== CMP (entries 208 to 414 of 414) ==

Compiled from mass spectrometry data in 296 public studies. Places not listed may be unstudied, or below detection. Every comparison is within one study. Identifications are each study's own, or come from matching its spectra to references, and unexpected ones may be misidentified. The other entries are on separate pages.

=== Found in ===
kidney epithelial cells (Mus musculus) | 1 study
mesenchymal stem cells (Mus musculus) | 1 study
spleen B cells (Mus musculus) | 1 study
hypothalamus neurons (Mus musculus) | 1 study
tumor-associated myeloid cells (Mus musculus) | 1 study
blood CD8+ T cells (Mus musculus) | 1 study
spleen and lymph node CD8+ T cells (Mus musculus) | 1 study
choroid plexus (Mus musculus) | 1 study
peripheral blood mononuclear cells (Mus musculus) | 1 study
KPC FC1245 cells (Mus musculus) | 1 study
Panc02 cells (Mus musculus) | 1 study
cultured kidney cells (Mus musculus) | 1 study
fetal brain (Mus musculus) | 1 study
fetal heart (Mus musculus) | 1 study
fetal liver (Mus musculus) | 1 study
placenta (Mus musculus) | 1 study
HY19636 cells (Mus musculus) | 1 study
MEL cells (Mus musculus) | 1 study
cerebrospinal fluid (Mus musculus) | 1 study
small intestine (Mus musculus) | 1 study
embryonic liver (Mus musculus) | 1 study
embryonic cerebrospinal fluid (Mus musculus) | 1 study
colon mucosa (Mus musculus) | 1 study
extraocular muscle (Mus musculus) | 1 study
CAR-T cells (Mus musculus) | 1 study
CD8 CAR-T cells (Mus musculus) | 1 study
bladder (Mus musculus) | 1 study
pancreas (Mus musculus) | 1 study
thymus (Mus musculus) | 1 study
tongue (Mus musculus) | 1 study
microglia (Mus musculus) | 1 study
stomach contents (Mus musculus) | 1 study
proximal small intestine contents (Mus musculus) | 1 study
mid small intestine contents (Mus musculus) | 1 study
distal small intestine contents (Mus musculus) | 1 study
white adipose tissue (Mus musculus) | 1 study
bronchoalveolar lavage fluid (Mus musculus) | 1 study
bone marrow-derived macrophages (Mus musculus with Escherichia coli) | 1 study
Pfa1 cells (Mus musculus) | 1 study
colon (Mus musculus) | 1 study
extensor digitorum longus muscle (Mus musculus) | 1 study
soleus muscle (Mus musculus) | 1 study
lung tumor-derived cell lines (Mus musculus) | 1 study
MPNST cell lines (Mus musculus) | 1 study
3T3-L1 cells (Mus musculus) | 1 study
astrocytes (Mus musculus) | 1 study
small cell lung cancer cells (Mus musculus) | 1 study
T cells (Mus musculus) | 1 study
rumen fluid (Ovis aries) | 1 study
infected red blood cells (Plasmodium falciparum) | 1 study
cultured cells (Porphyromonas gingivalis) | 1 study
hypothalamus (Rattus norvegicus) | 1 study
duodenum (Rattus norvegicus) | 1 study
ileum (Rattus norvegicus) | 1 study
brain (Rattus norvegicus) | 1 study
renal medulla (Rattus norvegicus) | 1 study
blood serum (Rattus norvegicus) | 1 study
esophageal epithelium (Rattus norvegicus) | 1 study
gastrocnemius muscle (Rattus norvegicus) | 1 study
white adipose tissue (Rattus norvegicus) | 1 study
kidney (Rattus norvegicus) | 1 study
brown adipose tissue (Rattus norvegicus) | 1 study
right atrium (Rattus norvegicus) | 1 study
adult female worms (Schistosoma mansoni) | 1 study
edible part (Solanum lycopersicum) | 1 study
skeletal muscle (Sus scrofa) | 1 study
flag leaf (Triticum aestivum) | 1 study
cultured cells (Trypanosoma brucei brucei) | 1 study
tadpole (Xenopus tropicalis) | 1 study
tail (Xenopus tropicalis) | 1 study
endosperm (Zea mays) | 1 study
kernel (Zea mays) | 1 study
gut (microbial community with Mus musculus) | 1 study
small intestine contents (microbial community with Mus musculus) | 1 study
cecal contents (microbial community with Mus musculus) | 1 study
dental plaque (microbial community with Homo sapiens) | 1 study
feces (microbial community with Mus musculus) | 1 study
lake water column (microbial community) | 1 study

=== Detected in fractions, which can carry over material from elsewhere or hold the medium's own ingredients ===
cultured cells, culture medium (Acinetobacter johnsonii) | 1 study
cultured cells, culture medium (Acinetobacter radioresistens) | 1 study
cultured cells, culture medium (Acutalibacter muris) | 1 study
cultured cells, culture medium (Akkermansia muciniphila) | 1 study
egg, polar extract (Apis mellifera) | 1 study
cultured cells, culture medium (Bacteroides caecimuris) | 1 study
cultured cells, culture medium (Bifidobacterium animalis) | 1 study
cultured cells, culture medium (Blautia coccoides) | 1 study
cultured cells, culture medium (Clostridium innocuum) | 1 study
cultured cells, culture medium (Eggerthella lenta) | 1 study
cultured cells, culture medium (Enterocloster clostridioformis) | 1 study
cultured cells, culture medium (Enterococcus faecalis) | 1 study
cultured cells, culture medium (Escherichia coli) | 1 study
cultured cells, culture medium (Flavonifractor plautii) | 1 study
breast milk, fat fraction (Homo sapiens) | 1 study
breast milk, skim fraction (Homo sapiens) | 1 study
CAR-T cells, culture medium (Homo sapiens) | 1 study
cultured cells, culture medium (Limosilactobacillus reuteri) | 1 study
cultured cells, culture medium (Muribaculum intestinale) | 1 study
heart interstitial fluid, interstitial fluid (Mus musculus) | 1 study
kidney interstitial fluid, interstitial fluid (Mus musculus) | 1 study
liver interstitial fluid, interstitial fluid (Mus musculus) | 1 study
lung interstitial fluid, interstitial fluid (Mus musculus) | 1 study
mesenchymal stem cells, cytosol (Mus musculus) | 1 study
mesenchymal stem cells, mitochondria (Mus musculus) | 1 study
culture medium (Mus musculus) | 1 study
cultured cells, culture medium (Turicimonas muris) | 1 study
cultured cells, culture medium (Veillonella parvula) | 1 study

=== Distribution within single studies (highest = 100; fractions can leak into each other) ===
Mus musculus: cerebellum 100, olfactory bulb 71, hippocampus 69, medulla 66, down to pons 33
Mus musculus: lung 100, liver 68, kidney 61, heart 30
Mus musculus: kidney interstitial fluid interstitial fluid 100, lung interstitial fluid interstitial fluid 46, liver interstitial fluid interstitial fluid 32, heart interstitial fluid interstitial fluid 14

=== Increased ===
serum of adult male C57BL/6J mice; offspring high-fat diet vs control diet, mothers on control diet: 2.5-fold (n=7)
bone marrow-derived macrophages from mice, cultured with L929-conditioned medium; LPS priming and ATP stimulation vs untreated: 2-fold (n=4)
human iPSC-derived brain organoids; PTEN and TP53 knockout vs wild type, both 4 months old: 2.8-fold (n=5)
human iPSC-derived brain organoids; PTEN, TP53, CDKN2A and CDKN2B knockout vs wild type, both 4 months old: 2.4-fold (n=5)
human iPSC-derived brain organoids; PTEN, TP53 and NF1 knockout vs wild type, all 4 months old: 1.8-fold (n=5)
human BT-549 breast cancer cells; compound Q2 (48 h) vs control: 2.5-fold (n=6)
in vitro differentiated CD4+ T cells from wild-type C57BL/6 mice; Th17 conditions vs no added cytokines, wild type: 1.7-fold (n=3)
cecal content of cefoperazone-treated adult C57BL/6 mice; 30 h after C. difficile challenge vs before challenge: 8.9-fold (n=7)
cecal contents of BALB/c mice colonized with a 14-member synthetic human gut microbiota vs cecal contents of germ-free BALB/c mice; 14SM colonization vs germ-free, both on fiber-rich diet: 2.7-fold (n=4)
fresh cerebrospinal fluid of CD-1 mice vs fresh cerebrospinal fluid of adult CD-1 mice; embryonic (E14.5) CSF vs adult male CSF, both fresh: 12-fold (n=4)
cultured bloodstream-form Trypanosoma brucei brucei strain 427 cells; MIPS15 (1 µM, 5 h) vs DMSO: 2.5-fold (n=4)
SAM1 SAM2 double-knockout Saccharomyces cerevisiae cells (CEN.PK); 6 h after SAM withdrawal vs 0 h: 2.4-fold (n=3)
SAM1 SAM2 double-knockout Saccharomyces cerevisiae cells (CEN.PK); 15 h after SAM withdrawal vs 0 h: 2.6-fold (n=3)
Bacillus subtilis mneP mneS mutant cells grown in LB; 0.15 mM MnCl2 vs untreated: 2.3-fold (n=3)
Bacillus subtilis yqgC sodA double mutant cells grown in LB; 0.15 mM MnCl2 vs untreated: 2.5-fold (n=3)
Bacillus subtilis yqgC sodA double mutant cells grown in LB vs Bacillus subtilis CU1065 cells grown in LB; yqgC sodA mutant vs wild type, both with 0.15 mM MnCl2: 1.8-fold (n=3)
culture medium conditioned by activated mouse OT-I CD8+ T cells vs cell culture medium without cells, incubated for 48 h; medium after 48 h of activated T cell culture vs blank medium at 48 h: 4.4-fold (n=3)
feces of mice; acute 5% CCl4 (single dose) vs olive oil control: 2.7-fold (n=6)
feces of female C57BL/6J mice bearing subcutaneous tumors; grain-based chow vs low-fiber purified diet, both with anti-PD-1: 5.2-fold (n=6)
feces of female C57BL/6J mice bearing subcutaneous tumors; high-cellulose purified diet with 8% inulin vs low-fiber purified diet, both with anti-PD-1: 7-fold (n=6)
gastrocnemius muscle of 11-week-old male C57BL/6J mice; 7 days hindlimb immobilization vs control: 2.1-fold (n=4)
gastrocnemius muscle of 11-week-old male C57BL/6J mice; FoxO1 transgenic vs wild type: 3.1-fold (n=4)
heart of adult mice; 11 Gy irradiation vs no irradiation, both saline-infused: 3.7-fold (n=4)
heart of adult mice; 10 Gy irradiation vs no irradiation, both iron-infused: 2.6-fold (n=5)
human HT1080 cells; ML162 (10 µM, 2 h) vs DMSO: 2.5-fold (n=3)
human HTR-8/SVneo trophoblast cells; DCVC (6 h) vs untreated: 1.6-fold (n=5)
human HTR-8/SVneo trophoblast cells; DCVC (12 h) vs untreated: 1.6-fold (n=5)
P. falciparum 3D7-infected human erythrocyte cultures; indolmycin vs untreated, 88 h after drug administration (second cycle, 44 hpi): 3.8-fold (n=3)
magnetically enriched Plasmodium falciparum 3D7-infected human red blood cells in culture; MMV019721 (10x IC50, 2.5 h) vs untreated: 2.3-fold (n=6)
magnetically enriched Plasmodium falciparum 3D7-infected human red blood cells in culture; MMV084978 (10x IC50, 2.5 h) vs untreated: 2.8-fold (n=6)
magnetically purified Plasmodium falciparum 3D7 trophozoite-infected human red blood cells vs uninfected human red blood cells; P. falciparum-infected vs uninfected red blood cells, both untreated: 530-fold (n=3, technical repeats)
MACS-purified trophozoite-stage Plasmodium falciparum 3D7-infected human red blood cells; KAI407 (10x IC50, 2.5 h) vs untreated: 1.8-fold (n=3)
purified 3D7 Plasmodium falciparum-infected human red blood cells; halofuginone (10x IC50, 2.5 h) vs no drug: 2.2-fold (n=3)
human K562 cells; SHIN1 (1.25 uM, 48 h) vs vehicle, both in 2000 nM folic acid: 4.6-fold (n=3)
human K562 cells; GF109203X (5 µM, 6 days) vs vehicle, both in 100 nM folic acid: 3.5-fold (n=4)
kidneys of newborn (P0) mice; nephron progenitor Tsc1 knockout vs wild type, both vehicle: 1.7-fold (n=7)
whole 5 dpf zebrafish larvae (pools of 10); CID661578 (10 µM, 24 h) vs DMSO: 1.6-fold (n=6)
liver of mice; chronic 5% CCl4 vs olive oil control: 1.9-fold (n=6)
liver of mice; chronic 10% CCl4 vs olive oil control: 2.1-fold (n=6)
liver of mice; acute 1% CCl4 vs olive oil control: 1.9-fold (n=6)
liver of mice; acute 5% CCl4 vs olive oil control: 1.7-fold (n=6)
liver of adult male and female C57BL/6J mice; high-fat diet with 1.5% BHA vs high-fat diet alone: 1.5-fold (n=14)
canine MDCK kidney cells; Exoc5 knockdown vs control: 1.5-fold (n=6)
human NCI/ADR-RES cancer cells; MITOx30 (25 µM, 12 h) vs vehicle: 3.1-fold (n=4)
human REH leukemia cells; BCS vs vehicle: 6.9-fold (n=3)
right atrial tissue of ex vivo Langendorff-perfused rat hearts; 25 min ischemia with 30 min reperfusion vs non-ischemic control: 2.6-fold (n=3)
right ventricular free wall of adult male rats; monocrotaline with vehicle vs control: 2.4-fold (n=10)
human SEM leukemia cells expressing RFP; 50 uM BCS for 14 days vs vehicle, in RFP-expressing cells: 1.8-fold (n=3)
human SEM leukemia cells; BCS vs vehicle: 1.9-fold (n=3)
human SEM leukemia cells; pyruvate and uridine supplementation vs none, both with 50 uM BCS: 2.1-fold (n=3)
human SEM leukemia cells; pyruvate and uridine vs vehicle: 1.7-fold (n=3)
human SEM B-ALL leukemia cells; I3IN002 vs DMSO: 2-fold (n=3)
human SEM B-cell acute lymphoblastic leukemia cells; BCS copper chelation (6-8 days) vs vehicle: 1.9-fold (n=3)
spleen of mice; 10 Gy irradiation vs not irradiated, both iron-infused: 3.3-fold (n=5)
whole stage 41-43 Xenopus tropicalis tadpoles; g6pdi vs DMSO: 1.6-fold (n=3)
human U2OS osteosarcoma cells; etoposide (3 h, no release) vs untreated: 4-fold (n=3)
human U2OS PRDX1 knockout cells vs human U2OS osteosarcoma cells; PRDX1 knockout vs wild type, both untreated: 4.2-fold (n=3)
human U2OS PRDX1 knockout cells; etoposide (3 h, no release) vs untreated in PRDX1 knockout: 2-fold (n=3)

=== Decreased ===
human A375 melanoma cells; ranolazine vs no ranolazine in vemurafenib-resistant cells: 2-fold (n=4)
blood plasma of mice; 8 Gy irradiation vs not irradiated, iron-loaded: 2-fold (n=5)
blood plasma of mice; 11 Gy irradiation vs not irradiated, iron-loaded: 4.9-fold (n=5)
serum of male C57BL/6 STAM-model mice at 7 weeks of age; STZ plus high-fat diet (STAM) vs control at 7 weeks of age: 2.5-fold (n=5)
serum of male C57BL/6 STAM-model mice at 10 weeks of age; STZ plus high-fat diet (STAM) vs control at 10 weeks of age: 1.8-fold (n=5)
bone marrow-derived macrophages from mice; LPS + IFN-gamma (18 h) vs untreated, in wild-type cells: 4.5-fold (n=4)
bone marrow-derived macrophages from mice; LPS + IFN-gamma (18 h) vs untreated, in Hif1a knockout cells: 8-fold (n=4)
bone marrow-derived macrophages from tamoxifen-induced Cre RagA knockout mice; heat-killed E. coli (18 h) vs untreated, in RagA knockout: 2-fold (n=6)
bronchoalveolar lavage fluid of adult male C57BL/6 mice; bleomycin (2 weeks) vs saline: 3.5-fold (n=6)
bronchoalveolar lavage fluid of adult male C57BL/6 mice; bleomycin (4 weeks) vs saline: 3.5-fold (n=6)
cecal contents of 129S1/SvImJ mice; high-fat diet (placebo water) vs chow diet: 2.5-fold (n=4)
cecal contents of C57BL/6J mice; high-fat diet (placebo water) vs chow diet: 4.3-fold (n=3)
cecal contents of 129S1/SvImJ mice; vancomycin vs placebo, both on high-fat diet: 3.6-fold (n=4)
luminal contents of the cecum of C57BL/6 mice; amoxicillin vs vehicle: 8.3-fold (n=6)
cecal contents of BALB/c mice colonized with a 14-member synthetic human gut microbiota; fiber-rich vs fiber-free diet, both colonized with 14SM: 2.8-fold (n=4)
luminal contents of the colon of C57BL/6 mice; amoxicillin vs vehicle: 2.8-fold (n=5)
cortex of mice; sleep deprivation with recovery sleep vs baseline: 1.7-fold (n=4)
trophozoite-stage Plasmodium falciparum 3D7 parasites in cultured human red blood cells; MMV397264 vs DMSO: 1.6-fold (n=4)
bloodstream-form Trypanosoma brucei brucei RBP42Ty1 conditional knockdown cells; RBP42 knockdown (2 days) vs wild type: 2.5-fold (n=4)
Saccharomyces cerevisiae cells grown in synthetic complete medium; histone H3 H113N mutant vs wild type: 2-fold (n=5)
culture supernatant of Bacteroides caecimuris grown anaerobically in modified BHI broth vs uninoculated modified BHI broth processed like culture supernatants; Bacteroides caecimuris culture vs uninoculated medium: 2.5-fold (n=4)
luminal contents of the distal small intestine of C57BL/6 mice; amoxicillin vs vehicle: 3.9-fold (n=6)
heart tissue of mice; CHCHD10 S55L mutant vs wild type at 125 days: 4-fold (n=6)
heart tissue of mice; CHCHD10 S55L mutant vs wild type at 225 days: 4.2-fold (n=5)
HY19636 mouse pancreatic ductal adenocarcinoma cells; DON vs untreated: 5.3-fold (n=3)
HY19636 mouse pancreatic ductal adenocarcinoma cells; DRP-104 vs untreated: 4.7-fold (n=3)
human K562 cells; 100 nM vs 2000 nM folic acid for 6 days, both with vehicle: 1.7-fold (n=4)
kidneys of newborn (P0) mice; prenatal rapamycin vs vehicle in Tsc1 knockout: 1.8-fold (n=5)
Fh1 floxed mouse kidney epithelial cells expressing Cas9; Fh1 knockout vs Fh1 floxed, both with Cas9 only: 1.8-fold (n=3)
lungs of adult female C57BL/6 mice; hyperoxia (>95% O2) vs room air, saline-treated: 2.2-fold (n=3)
human red blood cells cultured in vitro; bilirubin (41 µM, 12 h) vs DMSO, infected cells: 12-fold (n=5)
human REH leukemia cells; BCS plus copper chloride vs BCS alone: 4.5-fold (n=3)
right ventricular free wall of adult male rats; SC144 vs vehicle, both in monocrotaline rats: 2.3-fold (n=10)
human SEM leukemia cells overexpressing AOX vs human SEM leukemia cells expressing RFP; AOX overexpression vs RFP, both treated with 50 uM BCS: 2.3-fold (n=3)

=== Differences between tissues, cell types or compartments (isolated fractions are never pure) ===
brain regions of 92-week-old wild-type C57BL/6N mice; cerebellum vs cerebral cortex: 1.6-fold higher (n=16)
Mus musculus interstitial fluid; kidney vs heart interstitial fluid: 4-fold higher (n=8)
Mus musculus; liver vs heart: 1.9-fold higher (n=8)
Mus musculus; lung vs heart: 2.9-fold higher (n=7)
Mus musculus interstitial fluid; lung vs heart interstitial fluid: 3.2-fold higher (n=8)
Mus musculus; tumor interstitial fluid vs plasma: 19-fold higher (n=14)